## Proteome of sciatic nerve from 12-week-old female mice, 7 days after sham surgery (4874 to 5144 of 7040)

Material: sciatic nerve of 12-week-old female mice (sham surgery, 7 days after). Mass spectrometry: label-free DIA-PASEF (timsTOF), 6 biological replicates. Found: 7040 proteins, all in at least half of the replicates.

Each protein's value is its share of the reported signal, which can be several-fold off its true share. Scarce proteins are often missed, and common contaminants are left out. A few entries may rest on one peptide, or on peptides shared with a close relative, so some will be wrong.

Idua (Alpha-L-iduronidase): 14 ppm, detected in 5 of 6; Eif4enif1 (Eukaryotic translation initiation factor 4E transporter): 14 ppm, detected in 5 of 6; Lemd3 (Inner nuclear membrane protein Man1): 14 ppm, detected in 5 of 6; Supt6h (Transcription elongation factor SPT6): 14 ppm; Tomm40l (Mitochondrial import receptor subunit TOM40B): 14 ppm, detected in 5 of 6; Mt-Cyb (Cytochrome b): 14 ppm, detected in 5 of 6; Kcp (Kielin/chordin-like protein): 14 ppm; Heatr5b (HEAT repeat-containing protein 5B): 14 ppm; Bcar1 (Breast cancer anti-estrogen resistance protein 1): 14 ppm; Rhot2 (Mitochondrial Rho GTPase 2): 14 ppm; Dock8 (Dedicator of cytokinesis protein 8): 14 ppm, detected in 5 of 6; Tp53rkb (EKC/KEOPS complex subunit Tp53rkb): 14 ppm, detected in 4 of 6; Atp9b (Probable phospholipid-transporting ATPase IIB): 14 ppm; Ifih1 (Interferon-induced helicase C domain-containing protein 1): 14 ppm; Arl5a (ADP-ribosylation factor-like protein 5A): 14 ppm, detected in 5 of 6; Spon1 (Spondin-1): 14 ppm, detected in 5 of 6; Nelfe (Negative elongation factor E): 14 ppm, detected in 5 of 6; Abca8a (ABC-type organic anion transporter ABCA8A): 14 ppm; Prkab1 (5'-AMP-activated protein kinase subunit beta-1): 14 ppm, detected in 5 of 6; Atp6ap1 (V-type proton ATPase subunit S1): 14 ppm; Ppt2 (Lysosomal thioesterase PPT2): 14 ppm, detected in 5 of 6; Serpinb1b (Leukocyte elastase inhibitor B): 14 ppm, detected in 5 of 6; Lhpp (Phospholysine phosphohistidine inorganic pyrophosphate phosphatase): 14 ppm, detected in 5 of 6; Otud4 (OTU domain-containing protein 4): 14 ppm; Mrpl1 (Large ribosomal subunit protein uL1m): 14 ppm; Dcxr (L-xylulose reductase): 14 ppm; Zyg11b (Protein zyg-11 homolog B): 14 ppm; Dhx58 (ATP-dependent RNA helicase DHX58): 14 ppm, detected in 5 of 6; Dpp6 (A-type potassium channel modulatory protein DPP6): 14 ppm, detected in 5 of 6; Fads3 (Fatty acid desaturase 3): 14 ppm, detected in 5 of 6.
Exosc2 (Exosome complex component RRP4): 14 ppm; Kyat3 (Kynurenine--oxoglutarate transaminase 3): 14 ppm, detected in 5 of 6; Timp3 (Metalloproteinase inhibitor 3): 14 ppm, detected in 5 of 6; Srpk2 (SRSF protein kinase 2): 14 ppm, detected in 5 of 6; Rnf2 (E3 ubiquitin-protein ligase RING2): 14 ppm; Arhgap6 (Rho GTPase-activating protein 6): 14 ppm, detected in 5 of 6; Tubal3 (Tubulin alpha chain-like 3): 14 ppm, detected in 5 of 6; Epha2 (Ephrin type-A receptor 2): 14 ppm, detected in 5 of 6; Lpxn (Leupaxin): 14 ppm, detected in 5 of 6; Wdr81 (WD repeat-containing protein 81): 14 ppm; Cnst (Consortin): 14 ppm, detected in 5 of 6; Mtres1 (Mitochondrial transcription rescue factor 1): 14 ppm, detected in 5 of 6; Mre11 (Double-strand break repair protein MRE11): 14 ppm; Fut11 (GDP-fucose protein O-fucosyltransferase 4): 14 ppm; Arhgef25 (Rho guanine nucleotide exchange factor 25): 14 ppm, detected in 5 of 6; Nradd (Death domain-containing membrane protein NRADD): 14 ppm; Rftn2 (Raftlin-2): 14 ppm; Traf2 (TNF receptor-associated factor 2): 14 ppm, detected in 5 of 6; Os9 (Protein OS-9): 14 ppm, detected in 5 of 6; Elac2 (Zinc phosphodiesterase ELAC protein 2): 14 ppm, detected in 5 of 6; Pitpnm1 (Membrane-associated phosphatidylinositol transfer protein 1): 14 ppm; Prkacb (cAMP-dependent protein kinase catalytic subunit beta): 14 ppm, detected in 5 of 6; Cog6 (Conserved oligomeric Golgi complex subunit 6): 14 ppm; Papola (Poly(A) polymerase alpha): 14 ppm, detected in 4 of 6; Ice1/Xpnpep1 (Little elongation complex subunit 1): 14 ppm, detected in 4 of 6; Pias1/Pias2 (E3 SUMO-protein ligase PIAS1): 14 ppm, detected in 5 of 6; Cldn5 (Claudin-5): 14 ppm; Mboat1 (Membrane-bound glycerophospholipid O-acyltransferase 1): 14 ppm, detected in 5 of 6; Chil3 (Chitinase-like protein 3): 14 ppm, detected in 5 of 6; Ctr9 (RNA polymerase-associated protein CTR9 homolog): 14 ppm, detected in 5 of 6.
Irak3 (Interleukin-1 receptor-associated kinase 3): 14 ppm; Nipa1 (Magnesium transporter NIPA1): 14 ppm, detected in 5 of 6; Plcl1 (Inactive phospholipase C-like protein 1): 14 ppm; Mettl9 (Protein-L-histidine N-pros-methyltransferase): 14 ppm, detected in 5 of 6; Eng (Endoglin): 14 ppm; Tulp3 (Tubby-related protein 3): 14 ppm; Sdc4 (Syndecan-4): 14 ppm; Nosip (Nitric oxide synthase-interacting protein): 14 ppm; Dennd1a (DENN domain-containing protein 1A): 14 ppm; Lyrm4 (LYR motif-containing protein 4): 14 ppm; Cep170b (Centrosomal protein of 170 kDa protein B): 14 ppm; Cers6 (Ceramide synthase 6): 14 ppm, detected in 5 of 6; Lman2l (VIP36-like protein): 14 ppm, detected in 5 of 6; Hspb6 (Heat shock protein beta-6): 13 ppm, detected in 5 of 6; Arl6 (ADP-ribosylation factor-like protein 6): 13 ppm; Pstpip2 (Proline-serine-threonine phosphatase-interacting protein 2): 13 ppm, detected in 5 of 6; Pum3 (Pumilio homolog 3): 13 ppm, detected in 5 of 6; Polr1c (DNA-directed RNA polymerases I and III subunit RPAC1): 13 ppm; Rprd1a/Rprd1b (Regulation of nuclear pre-mRNA domain-containing protein 1A): 13 ppm; Cmklr1 (Chemerin-like receptor 1): 13 ppm, detected in 5 of 6; Trappc10 (Trafficking protein particle complex subunit 10): 13 ppm, detected in 5 of 6; Fdx2 (Ferredoxin-2, mitochondrial): 13 ppm, detected in 5 of 6; Vps37c (Vacuolar protein sorting-associated protein 37C): 13 ppm; Pak4 (Serine/threonine-protein kinase PAK 4): 13 ppm; Mthfs (5-formyltetrahydrofolate cyclo-ligase): 13 ppm, detected in 5 of 6; Exosc4 (Exosome complex component RRP41): 13 ppm; Grk6 (G protein-coupled receptor kinase 6): 13 ppm; Nup50 (Nuclear pore complex protein Nup50): 13 ppm, detected in 5 of 6; Dop1b (Protein DOP1B): 13 ppm, detected in 5 of 6; Srxn1 (Sulfiredoxin-1): 13 ppm.
Dmwd (Dystrophia myotonica WD repeat-containing protein): 13 ppm, detected in 5 of 6; Trir (Telomerase RNA component interacting RNase): 13 ppm, detected in 5 of 6; Meak7 (MTOR-associated protein MEAK7): 13 ppm; Fcgr3 (Low affinity immunoglobulin gamma Fc region receptor III): 13 ppm, detected in 5 of 6; Ccdc134 (Coiled-coil domain-containing protein 134): 13 ppm; Nop2 (28S rRNA (cytosine-C(5))-methyltransferase): 13 ppm; Tmem120a (Transmembrane protein 120A): 13 ppm, detected in 5 of 6; Zbtb20 (Zinc finger and BTB domain-containing protein 20): 13 ppm; Galnt12 (Polypeptide N-acetylgalactosaminyltransferase 12): 13 ppm, detected in 4 of 6; Cradd (Death domain-containing protein CRADD): 13 ppm, detected in 5 of 6; Phkb (Phosphorylase b kinase regulatory subunit beta): 13 ppm; Otulin (Ubiquitin thioesterase otulin): 13 ppm; Itga3 (Integrin alpha-3): 13 ppm, detected in 5 of 6; Bmpr2 (Bone morphogenetic protein receptor type-2): 13 ppm, detected in 5 of 6; Mink1 (Misshapen-like kinase 1): 13 ppm; Serinc3 (Serine incorporator 3): 13 ppm, detected in 5 of 6; Timm17b (Mitochondrial import inner membrane translocase subunit Tim17-B): 13 ppm, detected in 5 of 6; Fam171a2 (Protein FAM171A2): 13 ppm; Wdr45b (WD repeat domain phosphoinositide-interacting protein 3): 13 ppm, detected in 5 of 6; Commd6 (COMM domain-containing protein 6): 13 ppm, detected in 5 of 6; Mcub (Calcium uniporter regulatory subunit MCUb, mitochondrial): 13 ppm, detected in 5 of 6; Tpbg (Trophoblast glycoprotein): 13 ppm, detected in 4 of 6; Exosc7 (Exosome complex exonuclease RRP42): 13 ppm, detected in 5 of 6; Arid1a/Arid1b (AT-rich interactive domain-containing protein 1A): 13 ppm, detected in 5 of 6; Cwc22 (Pre-mRNA-splicing factor CWC22 homolog): 13 ppm; Supv3l1 (ATP-dependent RNA helicase SUPV3L1, mitochondrial): 13 ppm; Wdfy4 (WD repeat- and FYVE domain-containing protein 4): 13 ppm, detected in 5 of 6; Akap8 (A-kinase anchor protein 8): 13 ppm; Dnttip2 (Deoxynucleotidyltransferase terminal-interacting protein 2): 13 ppm, detected in 5 of 6; Lyve1 (Lymphatic vessel endothelial hyaluronic acid receptor 1): 13 ppm, detected in 5 of 6.
Cox15 (Heme A synthase COX15): 13 ppm, detected in 5 of 6; Mrto4 (mRNA turnover protein 4 homolog): 13 ppm, detected in 5 of 6; Camkk2 (Calcium/calmodulin-dependent protein kinase kinase 2): 13 ppm, detected in 4 of 6; Ephb4 (Ephrin type-B receptor 4): 13 ppm; Zdhhc17 (Palmitoyltransferase ZDHHC17): 13 ppm, detected in 5 of 6; Tm7sf2 (Delta(14)-sterol reductase TM7SF2): 13 ppm; Art4 (Ecto-ADP-ribosyltransferase 4): 13 ppm, detected in 5 of 6; Srp9 (Signal recognition particle 9 kDa protein): 13 ppm, detected in 5 of 6; Kcnj13 (Inward rectifier potassium channel 13): 13 ppm; Mrpl47 (Large ribosomal subunit protein uL29m): 13 ppm, detected in 5 of 6; Kdelr1/Kdelr2 (ER lumen protein-retaining receptor 1): 13 ppm, detected in 5 of 6; Cdk14 (Cyclin-dependent kinase 14): 13 ppm; Dtx3 (Probable E3 ubiquitin-protein ligase DTX3): 13 ppm, detected in 5 of 6; Tmem254 (Transmembrane protein 254): 13 ppm, detected in 5 of 6; Tars3 (Threonine--tRNA ligase 2, cytoplasmic): 13 ppm, detected in 5 of 6; Usp13 (Ubiquitin carboxyl-terminal hydrolase 13): 13 ppm, detected in 5 of 6; Apbb1 (Amyloid beta precursor protein binding family B member 1): 13 ppm; Vrk2 (Serine/threonine-protein kinase VRK2): 13 ppm, detected in 5 of 6; Stn1 (CST complex subunit STN1): 13 ppm; Igsf3 (Immunoglobulin superfamily member 3): 13 ppm; Ints3 (Integrator complex subunit 3): 13 ppm, detected in 5 of 6; Nudt16l1 (Tudor-interacting repair regulator protein): 13 ppm; Btd (Biotinidase): 13 ppm, detected in 5 of 6; Tamm41 (Phosphatidate cytidylyltransferase, mitochondrial): 13 ppm, detected in 5 of 6; Brcc3 (Lys-63-specific deubiquitinase BRCC36): 13 ppm; Commd8 (COMM domain-containing protein 8): 13 ppm, detected in 5 of 6; Atp6v0a2 (V-type proton ATPase 116 kDa subunit a 2): 13 ppm; Ube2g1 (Ubiquitin-conjugating enzyme E2 G1): 13 ppm; Pbxip1 (Pre-B-cell leukemia transcription factor-interacting protein 1): 13 ppm; Bsdc1 (BSD domain-containing protein 1): 13 ppm, detected in 5 of 6.
Itpk1 (Inositol-tetrakisphosphate 1-kinase): 13 ppm, detected in 5 of 6; Becn1 (Beclin-1): 13 ppm; Cutc (Copper homeostasis protein cutC homolog): 13 ppm; Eef2k (Eukaryotic elongation factor 2 kinase): 13 ppm, detected in 5 of 6; Spin1 (Spindlin-1): 13 ppm; Nhlrc3 (NHL repeat-containing protein 3): 13 ppm; Cacnb3 (Voltage-dependent L-type calcium channel subunit beta-3): 13 ppm, detected in 5 of 6; Cmc1 (COX assembly mitochondrial protein homolog): 13 ppm, detected in 5 of 6; Nop10 (H/ACA ribonucleoprotein complex subunit 3): 13 ppm, detected in 5 of 6; Nifk (MKI67 FHA domain-interacting nucleolar phosphoprotein): 13 ppm; Pcyt1b (Choline-phosphate cytidylyltransferase B): 13 ppm, detected in 5 of 6; Dnajb14 (DnaJ homolog subfamily B member 14): 13 ppm, detected in 5 of 6; Mlst8 (Target of rapamycin complex subunit LST8): 13 ppm; Eif1ax (Eukaryotic translation initiation factor 1A, X-chromosomal): 13 ppm; P3h4 (Endoplasmic reticulum protein SC65): 13 ppm, detected in 5 of 6; Oaf (Out at first protein homolog): 13 ppm, detected in 4 of 6; Smco3 (Single-pass membrane and coiled-coil domain-containing protein 3): 13 ppm; Fzd2/Fzd7 (Frizzled-2): 13 ppm, detected in 4 of 6; Clec2d (C-type lectin domain family 2 member D): 13 ppm; Msrb2 (Methionine-R-sulfoxide reductase B2, mitochondrial): 13 ppm, detected in 5 of 6; Tor1b (Torsin-1B): 13 ppm; Hs2st1 (Heparan sulfate 2-O-sulfotransferase 1): 13 ppm, detected in 5 of 6; Ttc39b (Tetratricopeptide repeat protein 39B): 13 ppm; Ptk7 (Inactive tyrosine-protein kinase 7): 13 ppm, detected in 5 of 6; Xab2 (Pre-mRNA-splicing factor SYF1): 13 ppm, detected in 5 of 6; Sipa1l1 (Signal-induced proliferation-associated 1-like protein 1): 13 ppm, detected in 5 of 6; Gigyf2 (GRB10-interacting GYF protein 2): 13 ppm, detected in 5 of 6; Ilkap (Integrin-linked kinase-associated serine/threonine phosphatase 2C): 13 ppm; Exog (Nuclease EXOG, mitochondrial): 13 ppm; Wdr12 (Ribosome biogenesis protein WDR12): 13 ppm.
Nudt6 (Nucleoside diphosphate-linked moiety X motif 6): 13 ppm, detected in 4 of 6; Rrm1 (Ribonucleoside-diphosphate reductase large subunit): 13 ppm; Tmem258 (Dolichyl-diphosphooligosaccharide--protein glycosyltransferase subunit TMEM258): 13 ppm, detected in 5 of 6; Camlg (Guided entry of tail-anchored proteins factor CAMLG): 13 ppm, detected in 5 of 6; Kiaa2013 (Uncharacterized protein KIAA2013): 13 ppm, detected in 4 of 6; Arxes1/Arxes2 (Adipocyte-related X-chromosome expressed sequence 1): 13 ppm, detected in 5 of 6; Itm2a (Integral membrane protein 2A): 13 ppm; Vit (Vitrin): 13 ppm; Scn9a (Sodium channel protein type 9 subunit alpha): 13 ppm; Zfyve21 (Zinc finger FYVE domain-containing protein 21): 13 ppm, detected in 5 of 6; Cdk2 (Cyclin-dependent kinase 2): 13 ppm, detected in 5 of 6; Adam15 (Disintegrin and metalloproteinase domain-containing protein 15): 13 ppm; Gucy1a1 (Guanylate cyclase soluble subunit alpha-1): 13 ppm, detected in 5 of 6; Exosc1 (Exosome complex component CSL4): 13 ppm, detected in 5 of 6; Eloa (Elongin-A): 13 ppm, detected in 5 of 6; Mios (GATOR2 complex protein MIOS): 13 ppm; Pde1a (Dual specificity calcium/calmodulin-dependent 3',5'-cyclic nucleotide phosphodiesterase 1A): 13 ppm; Pbrm1 (Protein polybromo-1): 13 ppm, detected in 5 of 6; Bok (Bcl-2-related ovarian killer protein): 13 ppm, detected in 5 of 6; Sars2 (Serine--tRNA ligase, mitochondrial): 13 ppm, detected in 5 of 6; Tm4sf1 (Transmembrane 4 L6 family member 1): 13 ppm, detected in 5 of 6; Chadl (Chondroadherin-like protein): 13 ppm; Hdac3 (Histone deacetylase 3): 13 ppm, detected in 5 of 6; Kyat1 (Kynurenine--oxoglutarate transaminase 1): 13 ppm; Pfkfb2 (6-phosphofructo-2-kinase/fructose-2,6-bisphosphatase 2): 13 ppm, detected in 5 of 6; Pus1 (Pseudouridylate synthase 1 homolog): 13 ppm, detected in 5 of 6; Aox1 (Aldehyde oxidase 1): 13 ppm; Rin3 (Ras and Rab interactor 3): 13 ppm, detected in 5 of 6; Elp5 (Elongator complex protein 5): 13 ppm, detected in 5 of 6; Rab27a (Ras-related protein Rab-27A): 13 ppm, detected in 5 of 6.
Efnb3 (Ephrin-B3): 13 ppm, detected in 5 of 6; Nat9 (Alpha/beta-tubulin-N-acetyltransferase 9): 13 ppm, detected in 5 of 6; Gtf2b (Transcription initiation factor IIB): 13 ppm, detected in 5 of 6; Phf2 (Lysine-specific demethylase PHF2): 13 ppm, detected in 5 of 6; Tapt1 (Transmembrane anterior posterior transformation protein 1): 13 ppm, detected in 5 of 6; Mrps16 (Small ribosomal subunit protein bS16m): 13 ppm, detected in 5 of 6; Hcn4 (Potassium/sodium hyperpolarization-activated cyclic nucleotide-gated channel 4): 13 ppm; Rnf40 (E3 ubiquitin-protein ligase BRE1B): 13 ppm; Bdh2 (Dehydrogenase/reductase SDR family member 6): 13 ppm, detected in 4 of 6; Ldb3 (LIM domain-binding protein 3): 13 ppm; Ppif (Peptidyl-prolyl cis-trans isomerase F, mitochondrial): 13 ppm, detected in 5 of 6; Clcn5 (H(+)/Cl(-) exchange transporter 5): 13 ppm, detected in 5 of 6; Mrps2 (Small ribosomal subunit protein uS2m): 13 ppm, detected in 5 of 6; Atp6ap2 (Renin receptor): 13 ppm; Cdk9 (Cyclin-dependent kinase 9): 13 ppm, detected in 5 of 6; Camsap2 (Calmodulin-regulated spectrin-associated protein 2): 13 ppm; Shpk (Sedoheptulokinase): 13 ppm; Clcn6 (H(+)/Cl(-) exchange transporter 6): 13 ppm; Tor1a (Torsin-1A): 13 ppm, detected in 4 of 6; Cog3 (Conserved oligomeric Golgi complex subunit 3): 13 ppm, detected in 5 of 6; Grsf1 (G-rich sequence factor 1): 13 ppm, detected in 5 of 6; Impa2 (Inositol monophosphatase 2): 13 ppm, detected in 5 of 6; Spata13 (Spermatogenesis-associated protein 13): 13 ppm; Erbb3 (Receptor tyrosine-protein kinase erbB-3): 13 ppm; Pcmtd1 (Protein-L-isoaspartate O-methyltransferase domain-containing protein 1): 13 ppm, detected in 5 of 6; Rbm7 (RNA-binding protein 7): 13 ppm, detected in 5 of 6; Efnb2 (Ephrin-B2): 13 ppm, detected in 5 of 6; Atg2b (Autophagy-related protein 2 homolog B): 12 ppm; Gsdme (Gasdermin-E): 12 ppm, detected in 5 of 6; Hpf1 (Histone PARylation factor 1): 12 ppm, detected in 4 of 6.
Arhgap27 (Rho GTPase-activating protein 27): 12 ppm; Ldlrap1 (Low density lipoprotein receptor adapter protein 1): 12 ppm; Myorg (Myogenesis-regulating glycosidase): 12 ppm, detected in 3 of 6; Ankrd40 (Ankyrin repeat domain-containing protein 40): 12 ppm, detected in 5 of 6; Mycbp2 (E3 ubiquitin-protein ligase MYCBP2): 12 ppm; Eogt (EGF domain-specific O-linked N-acetylglucosamine transferase): 12 ppm, detected in 5 of 6; Slc7a6 (Y+L amino acid transporter 2): 12 ppm, detected in 5 of 6; Trabd (TraB domain-containing protein): 12 ppm, detected in 4 of 6; Fchsd2 (F-BAR and double SH3 domains protein 2): 12 ppm, detected in 5 of 6; Fyco1 (FYVE and coiled-coil domain-containing protein 1): 12 ppm, detected in 5 of 6; Hdhd5 (Haloacid dehalogenase-like hydrolase domain-containing 5): 12 ppm, detected in 5 of 6; Ccdc88a (Girdin): 12 ppm, detected in 5 of 6; Ppil3 (Peptidyl-prolyl cis-trans isomerase-like 3): 12 ppm, detected in 5 of 6; Extl2 (Exostosin-like 2): 12 ppm, detected in 5 of 6; Borcs6 (BLOC-1-related complex subunit 6): 12 ppm; Triqk (Triple QxxK/R motif-containing protein): 12 ppm, detected in 5 of 6; Pak3 (Serine/threonine-protein kinase PAK 3): 12 ppm, detected in 5 of 6; Ndufv3 (NADH dehydrogenase [ubiquinone] flavoprotein 3, mitochondrial): 12 ppm; Haghl (Hydroxyacylglutathione hydrolase-like protein): 12 ppm; C2cd2l (Phospholipid transfer protein C2CD2L): 12 ppm, detected in 5 of 6; Tmprss5 (Transmembrane protease serine 5): 12 ppm; Cpne5/Cpne8/Cpne9 (Copine-5): 12 ppm, detected in 5 of 6; Dnase1l1 (Deoxyribonuclease-1-like 1): 12 ppm; Cdk11b (Cyclin-dependent kinase 11B): 12 ppm, detected in 5 of 6; Gtf3c5 (General transcription factor 3C polypeptide 5): 12 ppm, detected in 5 of 6; Plekha2 (Pleckstrin homology domain-containing family A member 2): 12 ppm; Fmnl3 (Formin-like protein 3): 12 ppm, detected in 5 of 6; C1qtnf5 (Complement C1q tumor necrosis factor-related protein 5): 12 ppm, detected in 5 of 6; Coq6 (Ubiquinone biosynthesis monooxygenase COQ6, mitochondrial): 12 ppm; Mgat1 (Alpha-1,3-mannosyl-glycoprotein 2-beta-N-acetylglucosaminyltransferase): 12 ppm, detected in 5 of 6.
Fdft1 (Squalene synthase): 12 ppm, detected in 5 of 6.